== Flavobacterium johnsoniae Fjoh_1129 (Superoxide dismutase) ==

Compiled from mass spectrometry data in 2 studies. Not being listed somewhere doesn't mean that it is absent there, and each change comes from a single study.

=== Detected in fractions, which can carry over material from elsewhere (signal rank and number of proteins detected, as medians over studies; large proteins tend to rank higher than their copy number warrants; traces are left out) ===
  cultured cells, soluble fraction — #240 of 2400 (1 study)
  cultured cells, membranes — #220 of 1600 (1 study)
  cultured cells, culture medium — #250 of 1200 (1 study)